Trypanosoma cruzi Tc00.1047053503555.20, Uncharacterized protein

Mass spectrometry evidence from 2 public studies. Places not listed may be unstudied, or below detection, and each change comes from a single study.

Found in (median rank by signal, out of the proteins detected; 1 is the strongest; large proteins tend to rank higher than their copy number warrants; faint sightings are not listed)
epimastigotes  no. 3800 of 7500 (1 study)

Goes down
Trypanosoma cruzi CL Brener parasites; amastigote vs epimastigote stage: 2.2x (n=8)
Trypanosoma cruzi Sylvio X10 cell culture-derived trypomastigotes from infected H9-C2 cardiomyocyte cultures vs Trypanosoma cruzi Sylvio X10 epimastigotes from axenic culture; cell-derived trypomastigotes vs epimastigotes: 1.6x (n=4)